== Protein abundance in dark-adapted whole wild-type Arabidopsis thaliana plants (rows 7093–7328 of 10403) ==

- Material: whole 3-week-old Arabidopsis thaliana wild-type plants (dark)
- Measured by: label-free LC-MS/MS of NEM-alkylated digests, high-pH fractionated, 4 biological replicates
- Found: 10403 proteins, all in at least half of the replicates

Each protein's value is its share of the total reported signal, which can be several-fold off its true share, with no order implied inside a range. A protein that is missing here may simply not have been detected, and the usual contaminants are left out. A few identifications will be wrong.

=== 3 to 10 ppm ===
- AT3g15940/MVC8_7 (1g52420) [Q9LSB5]
- Katanin p60 ATPase-containing subunit A1 (AAA1) [Q9SEX2]
- Probable acyl-activating enzyme 17, peroxisomal (AAE17) [F4KBF3]
- ADP,ATP carrier protein 1, chloroplastic (AATP1) [Q39002]
- ABC transporter B family member 25, mitochondrial (ABCB25) [Q9LVM1]
- Non-intrinsic ABC protein 8 (ABCB28) [F4JSM3]
- ABRE binding factor 4 (ABF4) [A0A1I9LNE0]
- Calcium-transporting ATPase 10, plasma membrane-type (ACA10) [Q9SZR1]
- Alkaline ceramidase (ACER) [Q94IB9]
- ADP-ribosylation factor GTPase-activating protein AGD3 (AGD3) [Q5W7F2]
- Deneddylase (ANGULATA) [Q9SHP4]
- AP-1 complex subunit mu-2 (AP1M2) [O22715]
- Pumilio homolog 4 (APUM4) [Q9SS47]
- Apyrase 1 (APY1) [Q9SQG2]
- SKP1-like protein 21 (ASK21) [Q8LF97]
- Pentatricopeptide repeat-containing protein At1g02370, mitochondrial (At1g02370) [Q9FZ24]
- Pentatricopeptide repeat-containing protein At1g03560, mitochondrial (At1g03560) [Q9LR67]
- Zinc finger C-x8-C-x5-C-x3-H type family protein (At1g04990) [A0A1P8AWC3]
- DNAJ heat shock family protein (AT1G10350) [Q9SY77]
- ERD (Early-responsive to dehydration stress) family protein (At1g11960) [A0A1P8ANP4]
- Uncharacterized protein (At1g13360) [F4HQS0]
- F9L1.42 protein (AT1G15470) [Q9XI22]
- Rhodanese/Cell cycle control phosphatase superfamily protein (At1g17850) [F4I932]
- At1g19380 (At1g19380) [Q9LN60]
- Probable methyltransferase PMT28 (At1g19430) [Q9LN50]
- At1g19710 (At1g19710) [Q67Z55]
- RNA-binding (RRM/RBD/RNP motifs) family protein (At1g22910) [F4I321]
- BTB/POZ domain-containing protein At1g30440 (At1g30440) [Q9S9Q9]
- 5'-3' exonuclease family protein (AT1G34380) [Q66GR7]
- At1g43690/F2J6_4 (At1g43690) [Q8VYV0]
- Probable protein phosphatase 2C 12 (At1g47380) [Q9FX08]
- Transmembrane protein 147 (At1g47640) [Q9SX96]
- F12M16.29 (At1g53400) [Q9MAG2]
- Probable serine/threonine-protein kinase At1g54610 (At1g54610) [Q9ZVM9]
- WAS/WASL-interacting family protein (At1g55160) [F4HYQ1]
- CwfJ-like family protein (At1g56290) [Q93ZX4]
- Uncharacterized protein At1g63240 (AT1G63240) [Q949Y1]
- At1g69520/F10D13_17 (At1g69523) [Q941B1]
- P-loop containing nucleoside triphosphate hydrolases superfamily protein (At1g73170) [A0A1P8AWP1]
- HAD-superfamily hydrolase, subfamily IG, 5'-nucleotidase (At1g75210) [A0A1P8AMS8]
- Uncharacterized protein At1g76070 (At1g76070) [Q9SGS5]
- Alpha/beta-Hydrolases superfamily protein (At1g78210) [Q8RXC1]
- Coatomer subunit beta' (At1g79990) [F4HQE7]
- Putative leucine-rich repeat receptor-like serine/threonine-protein kinase At2g04300 (At2g04300) [Q9SI06]
- Pentatricopeptide (PPR) repeat-containing protein (At2g17033) [A0A1P8AZ08]
- Regulator of Vps4 activity in the MVB pathway protein (At2g19710) [F4ITF9]
- AP-4 complex subunit sigma (At2g19790) [O82201]
- Phox (PX) domain-containing protein (At2g25350) [A0A1P8B1Z4]
- P-loop containing nucleoside triphosphate hydrolases superfamily protein (At2g28600) [Q9SIB5]
- Protein FLC EXPRESSOR (At2g30120) [A0A1P8B1P6]
- Proline-rich family protein (AT2G32840) [Q8GYK6]
- Hydroxyproline-rich glycoprotein family protein (At2g33490) [A0A1P8AYF9]
- B3 domain-containing protein At2g33720 (At2g33720) [O23659]
- CASP-like protein 4B1 (At2g38480) [Q8LE26]
- Alpha/beta-Hydrolases superfamily protein (AT2G39420) [Q8RXN7]
- Putative ABC1 protein At2g40090 (At2g40090) [O04212]
- AT3g05050/T12H1_1 (At3g05050) [Q9MAB4]
- 2-oxoglutarate (2OG) and Fe(II)-dependent oxygenase superfamily protein (At3g11150) [A0A1I9LM24]
- AT3g15350/K7L4_15 (At3g15350) [Q9LE60]
- GPI-anchored protein (At3g18050) [Q9LV36]
- Putative F-box/LRR-repeat protein At3g44080 (At3g44080) [Q9LXQ4]
- ADP-ribosyl cyclase/cyclic ADP-ribose hydrolase (At3g44670) [F4J361]
- At3g54290 (At3g54290) [Q8RWC0]
- MATH domain and coiled-coil domain-containing protein At3g58410 (At3g58410) [Q9M2H5]
- Polyketide cyclase / dehydrase and lipid transport protein (At4g01650) [Q84VW2]
- Beta-carotene isomerase D27 (At4g01995) [A0A178UVJ1]
- Endoglucanase 17 (At4g02290) [O81416]
- Cofactor-independent phosphoglycerate mutase (At4g09520) [F4JK17]
- Membrane lipoprotein (AT4G17085) [Q0WR81]
- Glucosamine 6-phosphate N-acetyltransferase (At4g19985) [A0A1P8B7M6]
- PLAC8 family protein (At4g23470) [F4JNK5]
- At4g25180 (At4g25180) [Q6ICW8]
- Metallopeptidase M24 family protein (AT4G29490) [Q0WUQ7]
- Coatomer subunit beta-2 (At4g31490) [Q9SV20]
- Glycerol kinase (AT4G38225) [Q8LAA8]
- AT4g38500/F20M13_60 (AT4G38500.1) [Q94AV6]
- Uncharacterized protein At4g38980 (At4g38980) [Q9SVJ5]
- HXXXD-type acyl-transferase family protein (AT5G07870) [Q9SD97]
- Plant invertase/pectin methylesterase inhibitor superfamily (At5g09760) [A0A178UA07]
- Regulator of chromosome condensation (RCC1) family protein (At5g16040) [A0A1P8BGN0]
- TatD related DNase (At5g17570) [A0A1P8BFV0]
- Stress induced protein (At5g25240) [Q8GYN8]
- DNA ligase (DUF630 and DUF632) (AT5G25590) [Q8RWW9]
- Putative RNA polymerase II subunit B1 CTD phosphatase RPAP2 homolog (At5g26760) [F4K1B1]
- Mitochondrial inner membrane translocase complex, subunit Tim44-related protein (At5g27395) [B3H4A1]
- AT5G38890 protein (At5g38890) [A2RVT9]
- AT5g41810/K16L22_9 (At5g41810) [Q9FJ33]
- Probable fructokinase-7 (At5g51830) [Q9FLH8]
- BNR/Asp-box repeat family protein (At5g57700) [A1A6F3]
- D-xylose-proton symporter-like 3, chloroplastic (At5g59250) [Q0WWW9]
- RNA binding (RRM/RBD/RNP motifs) family protein (At5g60170) [F4JXH7]
- Major facilitator superfamily protein (At5g61520) [F4K3I6]
- Autophagy protein 5 (ATG5) [Q9FFI2]
- ATG8-interacting protein 2 (ATI2) [Q8VY98]
- BAG family molecular chaperone regulator 3 (BAG3) [Q9LYP4]
- Beta-amylase 7 (BAM7) [O80831]
- Bifunctional nuclease 2 (BBD2) [Q93VH2]
- Beta-adaptin-like protein C (BETAC-AD) [O81742]
- Serine/threonine-protein kinase BSK5 (BSK5) [Q9FIL1]
- AT3g12300/F28J15_117 (BUG22) [Q93ZI1]
- Condensin complex subunit 2 (CAPH) [Q564K3]
- Calcineurin B-like protein 3 (CBL3) [Q8LEM7]
- AT2G34560 protein (CCP1) [B9DGC0]
- CRM-domain containing factor CFM3B, chloroplastic (CFM3B) [F4JVH1]
- Cytochrome c oxidase assembly protein COX11, mitochondrial (COX11) [Q8GWR0]
- Calvin cycle protein CP12-1, chloroplastic (CP12-1) [O22914]
- Calcium-dependent protein kinase 14 (CPK14) [F4ILW9]
- RNA polymerase II C-terminal domain phosphatase-like (CPL4) [A0A1P8BFN2]
- Cleavage and polyadenylation specificity factor subunit 3-I (CPSF73-I) [Q9C952]
- Cysteine-rich RLK (RECEPTOR-like protein kinase) 11 (CRK11) [A0A1P8B8H5]
- Cleavage stimulation factor subunit 77 (CSTF77) [Q8GUP1]
- Serine/threonine-protein kinase CTR1 (CTR1) [Q05609]
- Peptidyl-prolyl cis-trans isomerase (CYP59) [A0A1P8AQN8]
- Ribosomal RNA small subunit methyltransferase (DIM1A) [O22268]
- Decapping nuclease (DXO1) [F4JP90]
- Transcription factor E2FB (E2FB) [Q9FV71]
- Pentatricopeptide repeat-containing protein At3g29290 (EMB2076) [Q84J46]
- Tetratricopeptide repeat (TPR)-like superfamily protein (EMB2453) [F4JW43]
- Pentatricopeptide repeat-containing protein At5g39680 (EMB2744) [Q9FK93]
- Nucleotide repair protein (ERCC1) [A0A1I9LSV8]
- DnaJ protein ERDJ3A (ERDJ3A) [Q9SR96]
- Expansin-A8 (EXPA8) [O22874]
- Beta-D-glucan exohydrolase-like protein (F13I12.100) [Q9SD68]
- F19K23.4 protein (F19K23.4) [O04576]
- Temperature-sensitive sn-2 acyl-lipid omega-3 desaturase (ferredoxin), chloroplastic (FAD8) [P48622]
- Formamidopyrimidine-DNA glycosylase (FPG1) [O80358]
- Ferric reduction oxidase 7 (FRO7) [A0A1P8BCP4]
- UDP-glucuronate 4-epimerase 5 (GAE5) [Q9STI6]
- GATA transcription factor 28 (GATA28) [Q8H1G0]
- Hexosyltransferase (GAUT3) [F4JTM2]
- Mannosyl-oligosaccharide glucosidase GCS1 (GCS1) [F4HTM3]
- Glucuronokinase G (GLCAK) [A0A1I9LRK4]
- GCN5-related N-acetyltransferase 7, chloroplastic (GNAT7) [Q94AC8]
- At3g53320 (GPT2) [Q9LFI5]
- E3 ubiquitin-protein ligase HAKAI homolog (HAKAI) [Q9LFC0]
- Receptor-like protein kinase HERK 1 (HERK1) [Q9LX66]
- Heat shock transcription factor A1D (HSFA1D) [A0A1P8AQ04]
- Heat shock protein 90-1 (HSP90-1) [P27323]
- Zinc finger (C3HC4-type RING finger) family protein (IAP1) [F4ICB5]
- Isochorismate synthase 1, chloroplastic (ICS1) [Q9S7H8]
- Kinesin-like protein KIN-13A (KIN13A) [Q940B8]
- L-cysteine desulfhydrase (LCD) [Q9M1R1]
- Chlorophyll a-b binding protein 2.2, chloroplastic (LHCB2.2) [Q9S7J7]
- U4/U6 small nuclear ribonucleoprotein PRP4-like protein (LIS) [O22212]
- Non-specific lipid transfer protein GPI-anchored 6 (LTPG6) [F4I082]
- At4g02800 (MADA1) [Q9SY05]
- Proline-rich spliceosome-associated (PSP) family protein / zinc knuckle (CCHC-type) family protein (MBB18.15) [Q93YW4]
- RNA recognition motif XS domain protein (MCB17.18) [F4J099]
- Midasin (MDN1) [A0A1P8AUY4]
- 2-oxoglutarate (2OG) and Fe(II)-dependent oxygenase superfamily protein (MDN11.10) [Q9FI36]
- Mediator of RNA polymerase II transcription subunit 20 (MED20A) [A0A1P8AZA2]
- Folate synthesis bifunctional protein, mitochondrial (MitHPPK/DHPS) [Q9SZV3]
- AT3g15480/MJK13_14 (MJK13.14) [Q9LDK1]
- MLP-like protein 328 (MLP328) [Q9ZVF3]
- Bromodomain testis-specific protein (MNF13.13) [A0A1P8BCH8]
- AT5g40660/MNF13_180 (MNF13.22) [Q94BY8]
- Leucine-rich repeat receptor-like protein kinase (MOL1) [Q9FGN6]
- oxoglutarate dehydrogenase (succinyl-transferring) (MPA24.10) [Q9FLH2]
- DWNN domain, a CCHC-type zinc finger (MQL5.29) [A0A1P8BBL5]
- Histone-binding protein MSI1 (MSI1) [O22467]
- Transcription termination factor MTEF1, chloroplastic (MTERF1) [Q84X53]
- Threonylcarbamoyl-AMP synthase (MUP24.1) [F4K0E6]
- Myosin-15 (Myosin) [A0A1P8B454]
- At5g46780 (MZA15.20) [Q9FIP7]
- Protein ATAF2 (NAC081) [Q9C598]
- NAD(H) kinase 3 (NADK3) [A0A1P8AQ52]
- NADH-ubiquinone oxidoreductase chain 4 (ND4) [P93313]
- No pollen germination related 2 (NPGR2) [A0A1P8B6U4]
- NAD(P)-binding Rossmann-fold superfamily protein (NYC1) [F4JSA6]
- Protein OXIDATIVE STRESS 3 LIKE 6 (O3L6) [Q945P6]
- Outer envelope pore protein 24A, chloroplastic (OEP24A) [Q1H5C9]
- DNA-directed DNA polymerase (OEX1) [A0A1I9LTI3]
- OSBP(Oxysterol binding protein)-related protein 1C (ORP1C) [F4JFW6]
- Co-chaperone protein p23 (P23-2) [F4J2B8]
- Probable serine/threonine-protein kinase PBL3 (PBL3) [O49840]
- Homeodomain-like superfamily protein (PCL1) [F4J959]
- Pentatricopeptide repeat-containing protein At3g14330 (PCMP-H57) [Q9LUL5]
- Mitochondrial transcription termination factor family protein (PDE191) [F4JSY9]
- 3-phosphoinositide-dependent protein kinase 2 (PDPK2) [Q4V3C8]
- Peroxidase 53 (PER53) [Q42578]
- Plant intracellular Ras-group-related LRR protein 3 (PIRL3) [Q8W4Q3]
- Plastidial pyruvate kinase 3, chloroplastic (PKP3) [Q93Z53]
- Phosphomevalonate kinase, peroxisomal (PMK) [Q9C6T1]
- Protein phosphatase 2C 57 (PPH1) [P49599]
- Pentatricopeptide repeat-containing protein At5g04810, chloroplastic (PPR4) [Q0WMY5]
- Ribose-phosphate pyrophosphokinase 1, chloroplastic (PRS1) [Q42581]
- Protein PHOTOSYSTEM I ASSEMBLY 2, chloroplastic (PSA2) [O64750]
- Purine permease 14 (PUP14) [Q9FXH5]
- Periodic tryptophan protein 2 (PWP2) [Q8VYZ5]
- Leucine-rich repeat receptor-like tyrosine-protein kinase PXC3 (PXC3) [O22938]
- PYRIMIDINE 4 (PYD4) [A0A1I9LPN6]
- Riboflavin biosynthesis protein PYRD, chloroplastic (PYRD) [Q8GWP5]
- Ras-related protein RABA1d (RABA1D) [Q9SN35]
- Ras-related protein RABG3b (RABG3B) [O04157]
- RNA-binding KH domain-containing protein RCF3 (RCF3) [Q8W4B1]
- Cytoplasmic 60S subunit biogenesis factor REI1 homolog 1 (REIL1) [Q8H1G5]
- DEAD-box ATP-dependent RNA helicase 1 (RH1) [Q7FGZ2]
- Putative DEAD-box ATP-dependent RNA helicase 29 (RH29) [O49289]
- DNA-binding protein RHL1 (RHL1) [O81242]
- Monofunctional riboflavin biosynthesis protein RIBA 3, chloroplastic (RIBA3) [Q9FN89]
- Protein RISC-INTERACTING CLEARING 3'-5' EXORIBONUCLEASE 1 (RICE1) [Q9SF21]
- Receptor like protein 2 (RLP2) [A0A1P8APD8]
- Receptor-like protein kinase 2 (RPK2) [A0A1I9LRQ5]
- 26S proteasome regulatory subunit 4 homolog B (RPT2B) [Q9SL67]
- 26S proteasome regulatory subunit 6A homolog B (RPT5B) [O04019]
- Stearoyl-[acyl-carrier-protein] 9-desaturase 6, chloroplastic (S-ACP-DES6) [Q84VY3]
- SAC3 family protein C (SAC3C) [Q67XV2]
- Flap endonuclease 1 (SAV6) [A0A1P8BFQ5]
- Subtilisin-like protease SBT2.6 (SBT2.6) [Q9SZV5]
- Protein translocase subunit SECA2, chloroplastic (SECA2) [D8WUA4]
- RNA polymerase sigma factor sigF, chloroplastic (SIGF) [Q9LD95]
- glycerophosphodiester phosphodiesterase (SNC4) [A0A1P8AWH4]
- SIGNAL PEPTIDE PEPTIDASE-LIKE 3 (SPPL3) [A0A1P8B2Y1]
- Syntaxin-23 (SYP23) [O04378]
- Syntaxin-81 (SYP81) [P59277]
- Endoplasmic reticulum transmembrane protein (T1B9.14) [Q9SFU9]
- Cysteine/Histidine-rich C1 domain family protein (T6H20.160) [Q9STF5]
- TBP-ASSOCIATED FACTOR 6B (TAF6B) [A0A1P8AT29]
- Transcription factor TCP20 (TCP20) [Q9LSD5]
- Transcription factor TCP3 (TCP3) [Q9MAH8]
- Protein TRIGALACTOSYLDIACYLGLYCEROL 5, chloroplastic (TGD5) [Q8VY77]
- Putative kinase-like protein TMKL1 (TMKL1) [P33543]
- Transmembrane 9 superfamily member 3 (TMN3) [Q9ZPS7]
- Uncharacterized protein At3g26410 (TRM11) [Q9LIN4]
- GPI-anchored adhesin-like protein (TRM8) [F4K2R2]
- Threonine synthase 2, chloroplastic (TS2) [Q9SSP5]
- Probable ubiquitin-conjugating enzyme E2 23 (UBC23) [Q9ZVX1]
- Ubiquitin-conjugating enzyme E2 5 (UBC5) [P42749]
- Ubiquitin carboxyl-terminal hydrolase 2 (UBP2) [Q8W4N3]
- ubiquitinyl hydrolase 1 (UBP26) [A0A1I9LLU6]
- P-loop containing nucleoside triphosphate hydrolases superfamily protein (VIIIB) [A0A1P8B4A4]
- Villin-5 (VLN5) [Q9LVC6]
- Serine/threonine-protein kinase VPS15 (VPS15) [Q9M0E5]
- Vacuolar-sorting receptor 7 (VSR7) [Q8L7E3]
- GDP-L-galactose phosphorylase 1 (VTC2) [Q8RWE8]
- Enhancer of polycomb-like protein (YUP8H12R.36) [Q8GYQ9]